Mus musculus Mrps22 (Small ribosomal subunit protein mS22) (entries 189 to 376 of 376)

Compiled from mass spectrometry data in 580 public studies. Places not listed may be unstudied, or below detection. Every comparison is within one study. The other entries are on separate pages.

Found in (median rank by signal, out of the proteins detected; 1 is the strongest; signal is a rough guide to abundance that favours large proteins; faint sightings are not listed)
• striatum [#2800 of 5700 (7 studies, 2100 to 3900)]
• oocytes [#2300 of 3700 (3 studies, 2200 to 2500)]
• bEnd.3 cells [#2700 of 5300 (2 studies, 2300 to 3200)]
• embryonic cerebral cortex [#3000 of 6200 (2 studies, 2900 to 3000)]
• subcutaneous white adipose tissue [#3200 of 7100 (2 studies, 2500 to 3800)]
• round spermatids [#3000 of 6100 (2 studies, 2500 to 3400)]
• MIN6 cells [#2800 of 5600 (2 studies, 2000 to 3700)]
• MH22a cells [#3000 of 6300 (1 study)]
• spleen T cells [#2200 of 3300 (1 study)]
• dentate gyrus granule cell layer [#2300 of 3700 (1 study)]
• mast cells [#3100 of 6600 (1 study)]
• forebrain [#3300 of 7600 (1 study)]
• gonadal white adipocytes [#3400 of 7600 (1 study)]
• cecum [#2500 of 4200 (1 study)]
• proximal colon [#3000 of 5900 (1 study)]
• distal colon [#3000 of 6000 (1 study)]
• quadriceps muscle [#2500 of 4000 (3 studies, 1400 to 2500)]
• naive CD8+ T cells [#2700 of 4700 (2 studies, 2200 to 3200)]
• skin fibroblasts [#2900 of 5400 (1 study)]
• granulosa cells [#2200 of 3200 (1 study)]
• pelvis [#3100 of 6100 (1 study)]
• paw skin [#3300 of 6900 (2 studies, 3100 to 3600)]
• NCU10K cells [#2400 of 3600 (1 study)]
• hypothalamus [#3300 of 6700 (4 studies, 3000 to 3900)]
• morula [#2600 of 4300 (2 studies, 2100 to 3200)]
• natural killer cells [#2700 of 4600 (2 studies, 2100 to 3200)]
• alveolar macrophages [#2600 of 4000 (1 study)]
• ileum [#3200 of 6100 (1 study)]
• dentate gyrus [#2800 of 4700 (1 study)]
• glomeruli [#4000 of 9700 (1 study)]
• calvaria [#2700 of 4600 (1 study)]
• cultured microglia [#3500 of 7000 (1 study)]
• testis [#3500 of 7200 (5 studies, 2300 to 4000)]
• bone marrow monocytes [#2700 of 4100 (1 study)]
• cancer-associated fibroblasts [#3100 of 5500 (1 study)]
• lung tumor [#2900 of 5000 (2 studies, 2600 to 3300)]
• cortex [#2700 of 4200 (1 study)]
• kidney glomerulus [#4000 of 8800 (1 study)]
• peritoneal macrophages [#3600 of 6800 (1 study)]
• calvarial osteoblasts [#3000 of 4800 (1 study)]
• pancreatic islets [#3800 of 7200 (4 studies, 3500 to 5600)]
• Paneth cells [#3000 of 4600 (1 study)]
• pericytes [#3200 of 5000 (1 study)]
• nucleus accumbens [#3300 of 5400 (1 study)]
• midbrain [#3300 of 5100 (1 study)]
• microglia [#3900 of 6800 (4 studies, 3600 to 4200)]
• retina [#3800 of 6700 (4 studies, 3400 to 4200)]
• peritoneal mast cells [#3200 of 4700 (1 study)]
• neocortex [#3400 of 5100 (1 study)]
• peritoneal exudate cells [#3300 of 4700 (1 study)]
• liver sinusoidal endothelial cells [#4000 of 6500 (1 study)]
• lung [#4200 of 7000 (9 studies, middle half 3800 to 4500)]
• brain endothelial cells [#3800 of 5500 (3 studies, 2800 to 4000)]
• sciatic nerve [#4300 of 7000 (3 studies, 3600 to 4800)]

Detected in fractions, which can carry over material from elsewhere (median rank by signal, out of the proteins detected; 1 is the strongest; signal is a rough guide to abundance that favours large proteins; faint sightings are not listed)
• macrophages, ribosomes [#220 of 1400 (1 study)]
• heart, mitochondria [#250 of 1500 (4 studies, 220 to 310)]
• brown adipose tissue, mitochondria [#280 of 1500 (3 studies, 270 to 360)]
• neocortex, 80S ribosomes [#370 of 2200 (1 study)]
• hepatic stellate cells, membranes [#540 of 3900 (1 study)]
• kidney, mitochondria [#360 of 1600 (1 study)]
• brown adipocytes, mitochondria [#560 of 3200 (1 study)]
• kidney, nuclear extract [#850 of 7200 (1 study)]
• neocortex, polysomes [#470 of 2000 (1 study)]
• small intestinal epithelial cells, membranes [#880 of 6400 (1 study)]
• primary hepatocytes, insoluble fraction [#540 of 2200 (1 study)]
• heart, membranes [#750 of 3800 (2 studies, 660 to 830)]
• mesothelial cells, membranes [#940 of 6000 (1 study)]
• hippocampus, autophagic vesicles [#520 of 1800 (1 study)]
• gastrocnemius muscle, soluble fraction [#910 of 4300 (1 study)]
• brain, mitochondria [#780 of 3100 (1 study)]
• embryonic stem cells, nucleus [#1200 of 6700 (1 study)]
• GT1-7 cells, mitochondria [#880 of 3400 (1 study)]
• bone marrow, membranes [#1400 of 8500 (1 study)]
• cerebral cortex, synaptoneurosomes [#1500 of 8600 (1 study)]
• liver, nuclear extract [#1400 of 6500 (1 study)]
• primary myoblasts, cytoplasm [#1100 of 3800 (1 study)]
• hippocampus, synaptosomes [#1400 of 5300 (2 studies, 710 to 2100)]
• liver, cytoplasm [#1700 of 6600 (1 study)]
• cerebral cortex, synaptosomes [#2200 of 8100 (1 study)]
• striatum, synaptosomes [#2200 of 7800 (1 study)]

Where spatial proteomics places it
• mitochondrion [cortical neurons, primary neurons, liver, E14TG2a cells, RAW264.7 cells]

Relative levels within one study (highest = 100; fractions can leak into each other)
• brown adipose tissue mitochondria 100, kidney mitochondria 53, liver mitochondria 40, heart mitochondria 37
• left ventricle 100, right ventricle 75, left atrium 53, right atrium 41
• kidney 100, liver 97, brain 51
• kidney 100, lung 24, thymus 23, spleen 12
• blastocyst 100, morula 46, 8-cell embryo 44, late 2-cell embryo 26, down to late 1-cell embryo 19
• BV-2 cells 100, cultured microglia 26, microglia 15
• kidney 100, liver 91, brain 53
• heart 100, small intestine 90, kidney 78, liver 78, down to lung 21
• dorsal spinal cord 100, dorsal root ganglion 28, paw skin 20, sciatic nerve 14
• fractions of 4T1 cells: motile vesicles 100, blebbisomes 57, 2800 g pellet 18, large extracellular vesicles 5, down to small extracellular vesicles 1

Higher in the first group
• 8-cell embryo vs 4-cell embryo, in mouse oocytes and preimplantation embryos: 1.8-fold (n=3)
• LPS + IL-4 stimulation vs naive, in primary B cells from mouse lymph nodes, activated in culture: 3.3-fold (n=3)
• activated vs naive, in primary B cells from mouse lymph nodes: 3-fold (n=3)
• LPS and IL-4 (24 h) vs naive, in CD19+ B cells sorted from lymph nodes of adult C57BL/6 mice: 2.4-fold (n=3)
• anti-CD40 (40 h) vs naive, in B cells purified from lymph nodes of adult C57BL/6 mice: 1.9-fold (n=3)
• anti-CD40 + IL-4 (40 h) vs naive, in B cells purified from lymph nodes of adult C57BL/6 mice: 2.3-fold (n=3)
• anti-IgM (40 h) vs naive, in B cells purified from lymph nodes of adult C57BL/6 mice: 2.6-fold (n=3)
• anti-IgM + anti-CD40 (40 h) vs naive, in B cells purified from lymph nodes of adult C57BL/6 mice: 2.9-fold (n=3); this study has 2 more such comparisons
• blastocyst vs full-grown oocyte, in blastocysts from C57BL/6J female x PWK/PhJ male mice, cultured in vitro from 8-cell embryos vs full-grown oocytes of C57BL/6J female mice: 2.6-fold (n=2)
• CD3/CD28 activation for 24 h vs non-stimulated, empty vector, in primary CD4+ T cells from mice transduced with an empty vector: 1.6-fold (n=4)
• CD3/CD28 activation for 48 h vs non-stimulated, empty vector, in primary CD4+ T cells from mice transduced with an empty vector: 1.8-fold (n=4)
• CD3/CD28 stimulation for 48 h vs not stimulated, Foxk1 knockout, in CD8+ T cells from wild-type mice: 1.8-fold (n=4)
• CYLD-deficient vs wild-type, day 3 of reprogramming, in mouse embryonic fibroblasts and early iPSC colonies during reprogramming with Yamanaka factors: 1.6-fold (n=3)
• CYLD-deficient vs wild-type, day 4 of reprogramming, in mouse embryonic fibroblasts and early iPSC colonies during reprogramming with Yamanaka factors: 1.6-fold (n=3)
• day 3 vs day 0 of reprogramming, CYLD-deficient, in mouse embryonic fibroblasts and early iPSC colonies during reprogramming with Yamanaka factors: 1.5-fold (n=3)
• Clpp knockout vs control, both with non-targeting siRNA, in immortalized mouse embryonic fibroblasts: 1.6-fold (n=3)
• Lonp1 siRNA knockdown (48 h) vs non-targeting siRNA, in immortalized mouse embryonic fibroblasts: 1.6-fold (n=3)
• Clpp knockout plus Lonp1 knockdown vs control, in immortalized mouse embryonic fibroblasts: 2.3-fold (n=3)
• CLPP siRNA vs control, both treated with 1.5 mM IMT for 48 h, in mouse embryonic fibroblasts: 2-fold (n=4)
• COX10 knockout vs wild type, in gastrocnemius muscle of adult male mice: 2.1-fold (n=3)
• Mterf4 knockout vs control, in Percoll-purified mitochondria from hearts of mice: 4.2-fold (n=4)
• Lrpprc knockout vs control, in Percoll-purified mitochondria from hearts of mice: 2.3-fold (n=3)
• Lrpprc knockout vs control at 7 weeks of age, in Percoll-purified mitochondria from hearts of mice: 1.7-fold (n=4)
• cardiomyocyte Rhot1/2 knockout vs control, at 4 weeks of age, in left ventricular heart tissue of mice with cardiomyocyte-selective Rhot1/2 deletion or controls: 1.4-fold (n=6)
• hypoxia (10% O2) 48 h vs normoxia, in mouse HL-1 cardiomyocyte cells: 4-fold (n=3)
• Mycobacterium tuberculosis infection (MOI 5, 24 h) vs uninfected, in J774.2 mouse macrophage cells: 1.6-fold (n=3)
• 4 weeks vs 1 week of age, in kidney of C57BL/6J mice: 1.7-fold (n=10)
• liver-specific Lonp1 knockout vs wild type, in liver of mice: 2.5-fold (n=3)
• 4F mini-oocytes (day 21) vs in vivo fully grown oocytes, in oocyte-like cells (mini-oocytes) induced in culture from mouse embryonic stem cells vs fully grown oocytes collected from ovaries of mice: 2.6-fold (n=3)
• 8F mini-oocytes (day 21) vs in vivo fully grown oocytes, in oocyte-like cells (mini-oocytes) induced in culture from mouse embryonic stem cells vs fully grown oocytes collected from ovaries of mice: 2.4-fold (n=3)
• 24 h activation with anti-CD3/CD28 vs resting, young mice, in naive CD4+ T cells purified from spleens of mice: 7.1-fold (n=3)
• 24 h 2D culture of primary hepatocytes vs whole liver, in primary hepatocytes isolated from liver of adult male C57BL/6NTac mice and 2D-cultured vs liver of adult male C57BL/6NTac mice: 3.9-fold (n=8)
• zygotene vs leptotene spermatocytes, in sorted male germ cells from mouse testis: 1.5-fold (n=3)
• cold (5 °C) vs thermoneutral (30 °C), 3 weeks, in subcutaneous white adipose tissue of male C57BL/6J mice: 2.9-fold (n=5)
• Mov10l1 conditional knockout vs littermate control, in testes of adult mice: 1.7-fold (n=5)
• 5% protein vs 20% protein diet, both high-carbohydrate, wild type, in white adipose tissue of mice: 2.6-fold (n=4)

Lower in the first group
• obese vs lean mice, ultracentrifugation-isolated AdEVs, in adipocyte-derived extracellular vesicles from epididymal white adipose tissue of male C57BL/6J mice, isolated by ultracentrifugation: 1.5-fold (n=4)
• Ant2 knockout vs wild type, in CD8 T cells from spleen of mice: quantified only in Wild type (n=5)
• Usp30 knockout vs wild type, IL-2 maintained, in in vitro activated cytotoxic T lymphocytes from mouse, maintained in IL-2: 4.6-fold (n=4)
• Usp30 knockout vs wild type, both restimulated with anti-CD3 for 4.5 h, in in vitro activated cytotoxic T lymphocytes from mouse, maintained in IL-2: 4-fold (n=4)
• Usp30 knockout vs wild type, both restimulated with anti-CD3 for 4.5 h plus cycloheximide, in in vitro activated cytotoxic T lymphocytes from mouse, maintained in IL-2: 5.3-fold (n=4)
• 1.5 mM IMT (48 h) vs untreated control, in mouse embryonic fibroblasts: 1.7-fold (n=4)
• dTAG-V1 (24 h) vs DMSO, in ZFP143-FKBP knock-in E14 mouse embryonic stem cells: 1.8-fold (n=4)
• Ssbp1 knockout vs control, in ultrapure mitochondria isolated from hearts of 17-week-old mice: 1.6-fold (n=5)
• Polrmt knockout vs control, in Percoll-purified mitochondria from hearts of mice: 3.3-fold (n=9)
• Tfam knockout vs control, in Percoll-purified mitochondria from hearts of mice: 2.9-fold (n=2)
• Twnk knockout vs control, in Percoll-purified mitochondria from hearts of mice: 3.4-fold (n=3)
• AAV wild-type Rbm20 vs PBS, in wild-type mice, in hearts of mice: 1.3-fold (n=4)
• day 4 neutrophils vs day 0 progenitors, control cells, in neutrophils differentiated from mouse Hoxb8 cells for 4 days vs mouse Hoxb8 cell-derived progenitors, before differentiation: 1.8-fold (n=3)
• Pam3CSK4 priming then transfected Kdo2-lipid A vs untreated, in immortalized bone-marrow-derived macrophages from mice: 1.8-fold (n=3)
• Pam3CSK4 priming then transfected lipid IVa vs untreated, in immortalized bone-marrow-derived macrophages from mice: 4.9-fold (n=3)
• Apc/Smad4 intestinal cancer cachexia vs wild-type littermates, females, in liver of C57BL/6N-background mice: 1.3-fold (n=2)
• IMT vs vehicle, both on a chow diet, in liver tissue of adult male C57BL/6N mice on a chow diet: 3.5-fold (n=3)
• IMT vs vehicle, both on a high-fat diet, in liver tissue of adult male C57BL/6N mice on a high-fat diet: 3.8-fold (n=3)
• IMT vs vehicle, both on a chow diet, in ultrapure mitochondria isolated from liver of adult male C57BL/6N mice on a chow diet: 3.8-fold (n=3)
• IMT vs vehicle, both on a high-fat diet, in ultrapure mitochondria isolated from liver of adult male C57BL/6N mice on a high-fat diet: 4.9-fold (n=3)
• IgE and IL-4 vs untreated, in cultured primary mouse mast cells: 1.5-fold (n=4)
• day 21 vs day 7 of osteogenic differentiation, in matrix vesicles isolated from extracellular matrix of MC3T3-E1 mouse osteoblast cultures: 1.5-fold (n=3)
• valinomycin vs vehicle, in mouse NIH-3T3 fibroblasts: quantified only in DMSO control (n=3)
• postnatal day 15 vs day 10, in oocytes isolated from mouse ovaries: 2.2-fold (n=6)
• Pkp2 conditional knockout vs control, in right ventricle of mice: 1.4-fold (n=5)
• CAG-TFAM overexpression vs control, in skeletal muscle of C57BL/6N mice: 3.6-fold (n=4)
• 4 weeks vs 1 week of age, in spleen of C57BL/6J mice: 1.6-fold (n=10)

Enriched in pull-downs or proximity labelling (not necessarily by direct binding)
• poly-dG pull-down vs poly-dA pull-down, in biotin-poly-dG (15-mer) pull-downs from brain lysate of 16-week-old C57BL/6J mice vs biotin-poly-dA (15-mer) pull-downs from brain lysate of 16-week-old C57BL/6J mice: 11-fold (n=2)
• Twinkle-APEX2 vs empty vector, in APEX2 proximity-labelling streptavidin pull-downs from mouse C2C12 myoblasts: quantified only in Twinkle-APEX2 (n=3)
• Twinkle-K320E-APEX2 vs empty vector, in APEX2 proximity-labelling streptavidin pull-downs from mouse C2C12 myoblasts: quantified only in K320E-APEX2 (n=3)
• MECP2 BioID pull-down vs luciferase BioID control, in BioID streptavidin pull-downs from cultured mouse cortical neurons: 3.1-fold (n=3)
• HA ribosome pull-down vs control without HA, after transverse aortic constriction, in TRAP eluates from hearts of RiboTag mice: 2.3-fold (n=4)
• wild-type SFPQ pull-down vs empty vector, in co-immunoprecipitations from mouse N2A cells expressing HA-tagged human SFPQ variants or empty vector: 2.3-fold (n=4)
• NLS-truncated SFPQ pull-down vs empty vector, in co-immunoprecipitations from mouse N2A cells expressing HA-tagged human SFPQ variants or empty vector: 2-fold (n=4)
• SSBP1 antibody vs PABPC1 antibody, in antibody-guided proximity-labeling pull-downs from mouse RAW264.7 macrophage cells: 2.8-fold (n=3)
• TurboID-TTP pull-down vs TurboID alone, both after LPS for 4 h, in streptavidin pull-downs of biotinylated proteins from mouse RAW264.7 macrophage cells expressing TurboID: 7.3-fold (n=3)

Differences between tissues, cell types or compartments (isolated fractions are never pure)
• MoVes vs small EVs, in extracellular vesicles from mouse 4T1 breast cancer cells: 270-fold higher (n=3)
• MoVes vs large EVs, in extracellular vesicles from mouse 4T1 breast cancer cells: 16-fold higher (n=3)
• MDVs vs parental mitochondria, PINK1 wild-type, in Mus musculus brain: 6.2-fold higher (n=3)
• MDVs vs parental mitochondria, PINK1 knockout, in Mus musculus brain: 5.7-fold higher (n=3)
• dorsal spinal cord vs dorsal root ganglia, in Mus musculus: 3.6-fold higher (n=6)
• heart vs brown adipose tissue, in Mus musculus mitochondria: 2.5-fold lower (n=5)
• heart vs skeletal muscle mitochondria, fed, in Mus musculus mitochondria: 1.6-fold lower (n=5)
• kidney vs brain, in Mus musculus: 1.9-fold higher (n=2)
• kidney vs liver, ZT4, in Mus musculus nuclear extract: 1.7-fold higher (n=3)
• kidney vs liver, ZT7, in Mus musculus nuclear extract: 1.6-fold higher (n=3)
• left atrium vs left ventricle, in heart tissue of mice: 1.7-fold lower (n=3)
• Lgr5-high cells vs Lgr5-low cells, in Mus musculus: 1.6-fold higher (n=12)
• liver vs brain, in Mus musculus: 1.9-fold higher (n=2)
• liver vs brain, in Mus musculus: 1.7-fold higher (n=2)
• lung vs kidney, in Mus musculus: 4.7-fold lower (n=3)
• lung vs liver, ZT7, in Mus musculus nuclear extract: 2.2-fold lower (n=3)
• lung vs liver, ZT10, in Mus musculus nuclear extract: 3.2-fold lower (n=3)
• preCFU-E vs preMegE, both wild type, in Mus musculus: 2-fold higher (n=3)
• right atrium vs right ventricle, in heart tissue of mice: 1.9-fold lower (n=3)
• epithelial cell-enriched fraction vs whole jejunum tissue, in Mus musculus: 1.7-fold higher (n=9)
• TIS vs parental cell lysate, in Mus musculus T-cell blasts: 2.5-fold lower (n=3)
• tendon vs central muscle, in soleus muscle of mice, dissected into parts: 2.7-fold lower (n=4)
• tendon vs muscle-tendon junction, in soleus muscle of mice, dissected into parts: 2.6-fold lower (n=4)
• thymus vs spleen, in Mus musculus: 1.6-fold higher (n=3)